== Sox17 Transcription factor SOX-17 in Mus musculus [Q61473] ==

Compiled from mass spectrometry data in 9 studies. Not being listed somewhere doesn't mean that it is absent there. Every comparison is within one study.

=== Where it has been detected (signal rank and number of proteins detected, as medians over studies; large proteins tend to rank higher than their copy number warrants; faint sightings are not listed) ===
  bEnd.3 cells  rank 2400 of 5300 (2 studies, 2300 to 2500)
  glomerular endothelial cells  rank 2100 of 4000 (1 study)
  brain endothelial cells  rank 1900 of 3100 (1 study)
  glomerulus  rank 3600 of 6300 (1 study)
  glomeruli  rank 6600 of 9700 (1 study)

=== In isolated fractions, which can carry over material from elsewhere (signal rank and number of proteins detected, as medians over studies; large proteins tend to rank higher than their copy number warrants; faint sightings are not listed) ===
  Engelbreth-Holm-Swarm sarcoma, extracellular matrix  rank 310 of 1600 (1 study)

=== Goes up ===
  cytoplasmic fraction of bone marrow cells from INR leukemic mice co-cultured with bone marrow endothelial cells; Compound 27 Elovl1 inhibitor (5 days) vs vehicle: 1.9× (n=3)
  mouse embryonic stem cell-derived gastruloids; 96 h vs 0 h: quantified only in 96 h (n=3)

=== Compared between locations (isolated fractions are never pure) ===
  FACS-sorted cells from mouse embryonic stem cell-derived gastruloids; RFP-positive vs reporter-negative cells: quantified only in RFP-positive (n=3)
  Mus musculus; mesangial cells vs endothelial cells: quantified only in endothelial (n=5)
  Mus musculus; podocytes vs endothelial cells: quantified only in endothelial (n=5)